## PSAH1 Photosystem I reaction center subunit VI-1, chloroplastic, Arabidopsis thaliana

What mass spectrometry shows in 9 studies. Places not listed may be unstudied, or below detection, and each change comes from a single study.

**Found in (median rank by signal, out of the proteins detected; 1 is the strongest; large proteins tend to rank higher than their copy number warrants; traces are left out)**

* seedling (Arabidopsis thaliana with Actinacidiphila bryophytorum) [#560 of 2400 (1 study)]
* seedling (Arabidopsis thaliana with Actinacidiphila cocklensis) [#660 of 2400 (1 study)]
* rosette [#900 of 3800 (3 studies, 730 to 2000)]
* seed [#4200 of 7800 (1 study)]

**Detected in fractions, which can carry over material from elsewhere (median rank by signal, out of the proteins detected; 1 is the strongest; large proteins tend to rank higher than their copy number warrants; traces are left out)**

* shoot, thylakoids [#33 of 2600 (1 study)]
* leaf, thylakoid BN-PAGE band 3 [#16 of 380 (1 study)]
* leaf, chloroplasts [#63 of 1400 (1 study)]
* thylakoid, stroma lamellae [#57 of 410 (1 study)]

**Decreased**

* chs5 mutant vs Col-0 wild type, both mock-inoculated, in axenic Arabidopsis thaliana seedlings grown in vitro for 24 days: 2.1× (n=3)